**Dihydrolipoyllysine-residue acetyltransferase component of pyruvate dehydrogenase complex (aceF), Pseudomonas aeruginosa**

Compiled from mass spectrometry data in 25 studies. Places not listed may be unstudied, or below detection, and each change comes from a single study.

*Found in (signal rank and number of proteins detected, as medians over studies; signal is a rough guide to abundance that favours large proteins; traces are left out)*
* intracellular in epithelial cells (Pseudomonas aeruginosa with Homo sapiens); no. 130 of 4200 (1 study)
* cultured cells; no. 100 of 2500 (18 studies, middle half 53 to 130)
* cultured cells (Pseudomonas aeruginosa with Pseudomonas phage phiKZ); no. 120 of 3000 (2 studies, 110 to 130)
* pellicle biofilm; no. 110 of 1800 (1 study)
* cultured cells (Pseudomonas aeruginosa with Pseudomonas phage WCHPA-P1); no. 170 of 3400 (1 study)

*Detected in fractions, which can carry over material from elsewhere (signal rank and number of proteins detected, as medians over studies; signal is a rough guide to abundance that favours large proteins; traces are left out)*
* cultured cells, extracellular vesicles; no. 4 of 1500 (2 studies, 4 to 5)
* cultured cells, membranes; no. 120 of 3600 (1 study)
* cultured cells, polyphosphate granule-enriched pellet; no. 66 of 720 (1 study)
* cultured cells, cell surface; no. 89 of 930 (1 study)
* cultured cells, soluble fraction; no. 140 of 2200 (1 study)